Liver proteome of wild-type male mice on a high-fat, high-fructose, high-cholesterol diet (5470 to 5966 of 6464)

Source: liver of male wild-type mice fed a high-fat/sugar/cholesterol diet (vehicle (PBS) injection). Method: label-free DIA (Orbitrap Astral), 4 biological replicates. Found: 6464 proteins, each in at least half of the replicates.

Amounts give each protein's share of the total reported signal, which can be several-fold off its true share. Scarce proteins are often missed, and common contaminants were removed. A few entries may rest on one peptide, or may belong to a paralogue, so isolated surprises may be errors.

5470. Cemip2; 2.9 ppm
5471. Jpt1; 2.9 ppm
5472. Pnpla6; 2.9 ppm
5473. Pop1; 2.9 ppm
5474. Mta1; 2.9 ppm
5475. Fbxo38; 2.9 ppm
5476. Ninj1; 2.9 ppm
5477. Mtnd1; 2.9 ppm
5478. Wwox; 2.9 ppm
5479. Lancl2; 2.9 ppm
5480. Hycc2; 2.9 ppm
5481. Gpc6; 2.9 ppm
5482. Rab12; 2.9 ppm
5483. Smchd1; 2.9 ppm
5484. Fbxl20; 2.9 ppm
5485. Rtn1; 2.9 ppm
5486. Nup37; 2.9 ppm
5487. Msh2; 2.9 ppm
5488. Pja1; 2.9 ppm
5489. Pyurf; 2.9 ppm
5490. Hnf1a; 2.9 ppm
5491. Mapk1ip1l; 2.9 ppm
5492. Ormdl3; 2.9 ppm
5493. Vwf; 2.9 ppm
5494. Ier5; 2.9 ppm
5495. St3gal3; 2.9 ppm
5496. Tbc1d7; 2.9 ppm
5497. Rtp4; 2.9 ppm
5498. Mblac2; 2.9 ppm
5499. Patj; 2.9 ppm
5500. Sap130; 2.9 ppm, detected in 3 of 4
5501. Ddx20; 2.9 ppm
5502. Sec22a; 2.9 ppm
5503. Nol8; 2.9 ppm
5504. Spout1; 2.9 ppm
5505. Fat1; 2.9 ppm
5506. Tfb1m; 2.9 ppm
5507. Pex12; 2.9 ppm
5508. Garem1; 2.9 ppm
5509. Dennd1a; 2.9 ppm
5510. Art4; 2.9 ppm
5511. Pstpip2; 2.9 ppm
5512. Syne1; 2.9 ppm
5513. Urm1; 2.9 ppm
5514. Rhbdd1; 2.9 ppm, detected in 2 of 4
5515. Nde1; 2.9 ppm
5516. Slc23a1; 2.8 ppm
5517. Atp1a3; 2.8 ppm, detected in 3 of 4
5518. Dcun1d4; 2.8 ppm
5519. Myh4; 2.8 ppm, detected in 3 of 4
5520. Clasp1; 2.8 ppm
5521. Ints5; 2.8 ppm
5522. Borcs6; 2.8 ppm
5523. Ppp1r12b; 2.8 ppm
5524. Wdr46; 2.8 ppm
5525. Fastkd2; 2.8 ppm
5526. TCAIM; 2.8 ppm
5527. Kdm3b; 2.8 ppm
5528. Tmem126b; 2.8 ppm
5529. Gpat4; 2.8 ppm
5530. Rcsd1; 2.8 ppm
5531. Hhex; 2.8 ppm, detected in 3 of 4
5532. Myo9b; 2.8 ppm
5533. Mapt; 2.8 ppm
5534. Ncor1; 2.8 ppm
5535. Mtnd5; 2.8 ppm
5536. Wac; 2.8 ppm
5537. Maged1; 2.8 ppm
5538. Aldh18a1; 2.8 ppm
5539. Akap12; 2.8 ppm
5540. Elmo1; 2.8 ppm
5541. Gkap1; 2.8 ppm
5542. Gpr39; 2.8 ppm
5543. Dennd6a; 2.8 ppm
5544. Nbr1; 2.8 ppm
5545. Hyal1; 2.8 ppm
5546. Ap1g2; 2.8 ppm
5547. Inpp5a; 2.8 ppm, detected in 3 of 4
5548. Lrrc41; 2.8 ppm
5549. Znf830; 2.8 ppm
5550. Clip2; 2.8 ppm, detected in 3 of 4
5551. Serinc5; 2.8 ppm
5552. Mtres1; 2.8 ppm
5553. Dcaf1; 2.8 ppm
5554. Cyb5r1; 2.8 ppm
5555. Cnot7; 2.8 ppm
5556. Fgfr1op2; 2.8 ppm
5557. Skt; 2.8 ppm
5558. Bin3; 2.8 ppm
5559. Vps37a; 2.8 ppm
5560. Ints3; 2.8 ppm
5561. Wdr44; 2.8 ppm
5562. Smpd4; 2.8 ppm
5563. Sumf2; 2.8 ppm
5564. Arhgef11; 2.8 ppm
5565. Selenoh; 2.8 ppm
5566. Tp53rkb; 2.8 ppm
5567. Thoc6; 2.8 ppm
5568. Wdfy3; 2.8 ppm
5569. 2310061I04Rik; 2.8 ppm
5570. Scyl3; 2.8 ppm
5571. Gpalpp1; 2.7 ppm
5572. Hlcs; 2.7 ppm
5573. Specc1l; 2.7 ppm
5574. Utp6; 2.7 ppm
5575. Ddx41; 2.7 ppm
5576. Lrrc20; 2.7 ppm
5577. Psat1; 2.7 ppm
5578. Apol9b; 2.7 ppm
5579. Vps37b; 2.7 ppm
5580. Crybb3; 2.7 ppm, detected in 3 of 4
5581. Zc3h7a; 2.7 ppm
5582. Akap9; 2.7 ppm
5583. Thnsl1; 2.7 ppm
5584. Gpx7; 2.7 ppm
5585. Rnf13; 2.7 ppm
5586. Spast; 2.7 ppm
5587. Thoc5; 2.7 ppm
5588. Cfhr2; 2.7 ppm
5589. Pik3cb; 2.7 ppm
5590. Slc12a9; 2.7 ppm
5591. Mrpl42; 2.7 ppm
5592. Ap5b1; 2.7 ppm
5593. Arhgap45; 2.7 ppm
5594. Map3k2; 2.7 ppm
5595. Tubgcp3; 2.7 ppm
5596. Ankrd17; 2.7 ppm
5597. Dph1; 2.7 ppm
5598. Jmjd7; 2.7 ppm
5599. Naa40; 2.7 ppm
5600. Pus7; 2.7 ppm
5601. Med15; 2.7 ppm
5602. Lmod1; 2.7 ppm
5603. Dapk1; 2.7 ppm
5604. Ddx27; 2.7 ppm
5605. Pom121; 2.7 ppm
5606. Rrp1b; 2.7 ppm
5607. Ints4; 2.7 ppm
5608. Mzt1; 2.6 ppm
5609. Apof; 2.6 ppm
5610. Pgs1; 2.6 ppm
5611. Vps50; 2.6 ppm
5612. Znf593; 2.6 ppm
5613. Folr2; 2.6 ppm
5614. Xiap; 2.6 ppm
5615. Agrn; 2.6 ppm
5616. Lad1; 2.6 ppm
5617. Sap30bp; 2.6 ppm
5618. Colec11; 2.6 ppm
5619. Cc2d1a; 2.6 ppm
5620. P4ha2; 2.6 ppm
5621. Atpaf2; 2.6 ppm
5622. Rbm5; 2.6 ppm
5623. Fhl3; 2.6 ppm
5624. Saa1; 2.6 ppm
5625. Nsun5; 2.6 ppm, detected in 3 of 4
5626. Rnase1; 2.6 ppm, detected in 3 of 4
5627. Ss18; 2.6 ppm
5628. Sipa1l1; 2.6 ppm
5629. Armc8; 2.6 ppm
5630. Bcar3; 2.6 ppm
5631. Ptprj; 2.6 ppm
5632. Twsg1; 2.6 ppm
5633. Cep43; 2.6 ppm
5634. Col12a1; 2.6 ppm
5635. Fryl; 2.6 ppm
5636. Soat1; 2.6 ppm
5637. Prmt9; 2.6 ppm
5638. Pnpla7; 2.6 ppm
5639. Arhgef40; 2.6 ppm
5640. Myl9; 2.6 ppm
5641. Mrpl33; 2.6 ppm
5642. Abcc9; 2.6 ppm
5643. Psd3; 2.6 ppm
5644. Wdr7; 2.6 ppm
5645. Usp16; 2.6 ppm
5646. Atp8a1; 2.6 ppm
5647. Pus10; 2.6 ppm
5648. Mmrn2; 2.6 ppm
5649. Crtc2; 2.6 ppm
5650. Hectd4; 2.6 ppm
5651. Usp3; 2.6 ppm
5652. Phka1; 2.6 ppm
5653. Coa5; 2.6 ppm
5654. Dus2; 2.6 ppm
5655. Stard4; 2.5 ppm
5656. Myo1f; 2.5 ppm, detected in 3 of 4
5657. Dcaf13; 2.5 ppm, detected in 3 of 4
5658. Ipo8; 2.5 ppm
5659. Crtc3; 2.5 ppm
5660. Rnf31; 2.5 ppm
5661. Akt1; 2.5 ppm
5662. Rdh5; 2.5 ppm
5663. Rassf8; 2.5 ppm
5664. Rbm28; 2.5 ppm
5665. Ggps1; 2.5 ppm, detected in 3 of 4
5666. Vps53; 2.5 ppm
5667. Camlg; 2.5 ppm, detected in 3 of 4
5668. Mindy3; 2.5 ppm
5669. Adgrf5; 2.5 ppm
5670. Uaca; 2.5 ppm
5671. Noc2l; 2.5 ppm
5672. Lpl; 2.5 ppm, detected in 3 of 4
5673. Dalrd3; 2.5 ppm
5674. Igkv8-30; 2.5 ppm
5675. Dock4; 2.5 ppm
5676. Heatr5a; 2.5 ppm
5677. Gtf2e2; 2.5 ppm
5678. Abcd4; 2.5 ppm
5679. Get1; 2.5 ppm
5680. Usp30; 2.5 ppm
5681. Atpsckmt; 2.5 ppm
5682. Bicd2; 2.5 ppm
5683. Dennd2b; 2.5 ppm, detected in 3 of 4
5684. Rbm6; 2.5 ppm
5685. Dym; 2.5 ppm
5686. Gimap9; 2.5 ppm
5687. Alg14; 2.5 ppm
5688. Sp1; 2.5 ppm
5689. Eif4e2; 2.5 ppm
5690. Prrc2b; 2.5 ppm
5691. Mios; 2.5 ppm
5692. Mon1b; 2.5 ppm
5693. Zmiz1; 2.5 ppm
5694. Col3a1; 2.5 ppm, detected in 3 of 4
5695. Naa38; 2.5 ppm, detected in 3 of 4
5696. Ikbke; 2.5 ppm
5697. Cep170b; 2.5 ppm
5698. Pdlim3; 2.5 ppm
5699. Ufsp1; 2.5 ppm
5700. Plekhg3; 2.5 ppm
5701. Gys1; 2.5 ppm
5702. Adgrl2; 2.5 ppm
5703. Ncf4; 2.5 ppm
5704. Sharpin; 2.5 ppm
5705. Rbfa; 2.5 ppm
5706. Srek1; 2.4 ppm
5707. Mup21; 2.4 ppm, detected in 3 of 4
5708. Pdzd8; 2.4 ppm
5709. Lyar; 2.4 ppm
5710. Prkrip1; 2.4 ppm
5711. Ganc; 2.4 ppm
5712. Ell; 2.4 ppm
5713. Fchsd2; 2.4 ppm
5714. Fbxo30; 2.4 ppm
5715. Ebna1bp2; 2.4 ppm
5716. Uchl1; 2.4 ppm
5717. Apbb1ip; 2.4 ppm
5718. Tyw1; 2.4 ppm
5719. Cnot8; 2.4 ppm
5720. Mto1; 2.4 ppm
5721. Anks1a; 2.4 ppm
5722. Inip; 2.4 ppm
5723. Irf2bpl; 2.4 ppm
5724. Ddx50; 2.4 ppm
5725. Rsf1; 2.4 ppm
5726. Kat7; 2.4 ppm
5727. Akap8l; 2.4 ppm
5728. Arl2; 2.4 ppm, detected in 3 of 4
5729. Ube2o; 2.4 ppm
5730. Dock8; 2.4 ppm
5731. Focad; 2.4 ppm
5732. D2hgdh; 2.4 ppm
5733. Naalad2; 2.4 ppm
5734. Rrp7a; 2.4 ppm
5735. Tmem129; 2.4 ppm
5736. Fbn1; 2.4 ppm
5737. Pcm1; 2.4 ppm
5738. Cdh13; 2.4 ppm
5739. Grtp1; 2.4 ppm
5740. Mtrf1l; 2.4 ppm
5741. Alpl; 2.4 ppm
5742. Akap10; 2.4 ppm
5743. Treml1; 2.4 ppm
5744. Entpd8; 2.4 ppm
5745. Pnp2; 2.4 ppm
5746. Sting1; 2.4 ppm, detected in 3 of 4
5747. Sptlc2; 2.4 ppm
5748. Atg9a; 2.4 ppm
5749. Lrsam1; 2.4 ppm
5750. Rpap3; 2.4 ppm
5751. Hemk2; 2.4 ppm
5752. Dnmt1; 2.3 ppm
5753. Mcm3ap; 2.3 ppm
5754. Ighv3-6; 2.3 ppm
5755. Saal1; 2.3 ppm
5756. Fhod1; 2.3 ppm
5757. Secisbp2l; 2.3 ppm
5758. Dnaja4; 2.3 ppm
5759. Ripk3; 2.3 ppm
5760. Pank3; 2.3 ppm, detected in 3 of 4
5761. Maco1; 2.3 ppm
5762. Rictor; 2.3 ppm
5763. Toe1; 2.3 ppm
5764. Nfkb2; 2.3 ppm
5765. Usf2; 2.3 ppm, detected in 3 of 4
5766. Lrrc8d; 2.3 ppm
5767. Vps41; 2.3 ppm
5768. Col6a5; 2.3 ppm
5769. Dis3l; 2.3 ppm
5770. Adam9; 2.3 ppm
5771. Rab3d; 2.3 ppm
5772. Bms1; 2.3 ppm
5773. Rcc1l; 2.3 ppm
5774. Senp3; 2.3 ppm
5775. Tab1; 2.3 ppm
5776. Arl6ip4; 2.3 ppm
5777. Crybg1; 2.3 ppm
5778. Dhx32; 2.3 ppm
5779. Tsc22d2; 2.3 ppm
5780. Btaf1; 2.3 ppm
5781. Cebpzos; 2.3 ppm
5782. Ints6; 2.3 ppm
5783. Ibtk; 2.3 ppm
5784. Dok2; 2.3 ppm
5785. Irf9; 2.3 ppm
5786. Sipa1; 2.3 ppm
5787. Agap3; 2.3 ppm
5788. Zfyve26; 2.3 ppm
5789. Apaf1; 2.3 ppm
5790. Gm12250; 2.3 ppm
5791. Icam2; 2.3 ppm
5792. Efemp2; 2.3 ppm, detected in 3 of 4
5793. Arnt; 2.3 ppm, detected in 3 of 4
5794. Bcar1; 2.3 ppm
5795. Pald1; 2.3 ppm
5796. Stk10; 2.3 ppm
5797. Q9CWU4 (UPF0690 protein C1orf52 homolog); 2.3 ppm
5798. Itga3; 2.3 ppm
5799. Cdkn2aipnl; 2.3 ppm
5800. Timm17a; 2.3 ppm
5801. Klhdc4; 2.3 ppm
5802. Tgfb1i1; 2.3 ppm
5803. Ovca2; 2.3 ppm
5804. Rtf2; 2.3 ppm
5805. Elmo2; 2.3 ppm
5806. Ndc1; 2.3 ppm
5807. Ocrl; 2.3 ppm, detected in 3 of 4
5808. Ppan; 2.3 ppm
5809. Cox7b; 2.3 ppm, detected in 2 of 4
5810. Gab1; 2.3 ppm
5811. Tdp2; 2.3 ppm
5812. Ttc9c; 2.3 ppm
5813. Igsf11; 2.3 ppm
5814. Cldn12; 2.3 ppm
5815. Prpf39; 2.3 ppm
5816. Ptpn3; 2.3 ppm
5817. Q8K039 (Uncharacterized protein KIAA1143 homolog); 2.3 ppm
5818. Naaladl2; 2.2 ppm
5819. Slc39a11; 2.2 ppm
5820. Slc38a7; 2.2 ppm
5821. Ino80c; 2.2 ppm, detected in 3 of 4
5822. Sash1; 2.2 ppm
5823. Ash2l; 2.2 ppm
5824. Gpr89; 2.2 ppm
5825. Micu2; 2.2 ppm
5826. Dvl1; 2.2 ppm
5827. Nol11; 2.2 ppm
5828. Rbm4; 2.2 ppm
5829. Igkv8-27; 2.2 ppm
5830. Camk2g; 2.2 ppm
5831. Mpeg1; 2.2 ppm
5832. Ttc33; 2.2 ppm
5833. Neb; 2.2 ppm, detected in 3 of 4
5834. Cfap36; 2.2 ppm
5835. Card6; 2.2 ppm
5836. Fam8a1; 2.2 ppm
5837. Snrnp27; 2.2 ppm, detected in 2 of 4
5838. Pcf11; 2.2 ppm
5839. Prtn3; 2.2 ppm, detected in 2 of 4
5840. Hamp; 2.2 ppm
5841. Stag2; 2.2 ppm
5842. Mtrfr; 2.2 ppm
5843. Tsen34; 2.2 ppm
5844. Necab1; 2.2 ppm
5845. Fbxl8; 2.2 ppm
5846. Fam151b; 2.2 ppm
5847. Gba2; 2.2 ppm
5848. Themis2; 2.2 ppm
5849. Dbn1; 2.2 ppm
5850. Rpusd4; 2.2 ppm
5851. Atxn3; 2.2 ppm
5852. Slc22a5; 2.2 ppm
5853. Pdgfrb; 2.2 ppm
5854. Sparc; 2.2 ppm
5855. Prkci; 2.2 ppm
5856. Rnf135; 2.2 ppm
5857. Smap; 2.2 ppm
5858. Stradb; 2.2 ppm
5859. Pomt2; 2.1 ppm, detected in 2 of 4
5860. Lnpep; 2.1 ppm
5861. Frmd4a; 2.1 ppm
5862. Minar2; 2.1 ppm
5863. Usp2; 2.1 ppm
5864. Erp27; 2.1 ppm, detected in 3 of 4
5865. Lama5; 2.1 ppm
5866. Sms; 2.1 ppm
5867. Lpxn; 2.1 ppm
5868. Il18bp; 2.1 ppm
5869. Rrp1; 2.1 ppm
5870. Tsc1; 2.1 ppm
5871. Lrch3; 2.1 ppm, detected in 3 of 4
5872. Aagab; 2.1 ppm
5873. Plcb1; 2.1 ppm
5874. Cyth4; 2.1 ppm, detected in 3 of 4
5875. Cd300a; 2.1 ppm
5876. Tspan14; 2.1 ppm
5877. Fgl1; 2.1 ppm
5878. Lmcd1; 2.1 ppm
5879. Anapc1; 2.1 ppm
5880. Magi3; 2.1 ppm
5881. Eif1ad; 2.1 ppm
5882. Ncor2; 2.1 ppm
5883. Znf592; 2.1 ppm
5884. Lysmd1; 2.1 ppm
5885. Snupn; 2.1 ppm
5886. Il1rn; 2.1 ppm
5887. Slc17a2; 2.1 ppm
5888. Pofut1; 2.1 ppm
5889. F8a1; 2.1 ppm
5890. Adarb1; 2.1 ppm
5891. Eif4enif1; 2.1 ppm
5892. Eps8; 2.1 ppm
5893. Mt-Cyb; 2.1 ppm
5894. Mphosph6; 2.1 ppm
5895. Pde8a; 2.1 ppm
5896. Dctn6; 2.1 ppm
5897. Pbrm1; 2.1 ppm
5898. Ncoa2; 2.1 ppm
5899. Meaf6; 2.1 ppm
5900. Ap5z1; 2.1 ppm
5901. Dcun1d2; 2.1 ppm
5902. Prmt3; 2.1 ppm
5903. Ggt6; 2.1 ppm
5904. Wdr12; 2.1 ppm
5905. Was; 2.1 ppm
5906. Rngtt; 2.1 ppm
5907. Cdc26; 2.1 ppm
5908. Camsap3; 2.1 ppm
5909. Rnf121; 2.1 ppm
5910. Pdpr; 2.1 ppm
5911. Gpn1; 2.1 ppm
5912. Cwf19l2; 2.1 ppm
5913. Nabp2; 2 ppm, detected in 3 of 4
5914. Cldn2; 2 ppm
5915. Adcy9; 2 ppm
5916. Pcp4l1; 2 ppm
5917. Fuca1; 2 ppm
5918. Clec14a; 2 ppm
5919. Irs2; 2 ppm, detected in 3 of 4
5920. Zscan26; 2 ppm
5921. Spats2; 2 ppm
5922. Endod1; 2 ppm
5923. Vipas39; 2 ppm
5924. D8Ertd738e; 2 ppm
5925. Lect2; 2 ppm, detected in 3 of 4
5926. Thada; 2 ppm
5927. P33monox; 2 ppm
5928. Pcolce; 2 ppm, detected in 3 of 4
5929. Gata4; 2 ppm
5930. Usp40; 2 ppm
5931. Sccpdh; 2 ppm
5932. Prkcb; 2 ppm
5933. Gtf3c5; 2 ppm
5934. Ppil2; 2 ppm
5935. Axl; 2 ppm
5936. Ccnk; 2 ppm
5937. Prg4; 2 ppm
5938. Mkln1; 2 ppm
5939. Fbxl15; 2 ppm
5940. Fbxw9; 2 ppm
5941. Aldh3b1; 2 ppm
5942. Avl9; 2 ppm
5943. Rcl1; 2 ppm
5944. Impdh1; 2 ppm
5945. Gng11; 2 ppm, detected in 2 of 4
5946. Pag1; 2 ppm
5947. Arhgap29; 2 ppm
5948. Ints12; 2 ppm
5949. Zfyve21; 2 ppm
5950. Itfg2; 2 ppm
5951. Pglyrp1; 2 ppm
5952. Parg; 2 ppm
5953. Igkv6-15; 2 ppm
5954. Dido1; 2 ppm
5955. Orm2; 2 ppm, detected in 3 of 4
5956. Inpp5b; 2 ppm
5957. Atp6ap2; 1.9 ppm
5958. Ano6; 1.9 ppm
5959. Pik3ca; 1.9 ppm
5960. Nudt1; 1.9 ppm
5961. Mbd3; 1.9 ppm
5962. Sgcd; 1.9 ppm
5963. Dxo; 1.9 ppm
5964. Rpp30; 1.9 ppm
5965. Ntmt1; 1.9 ppm
5966. Rprd2; 1.9 ppm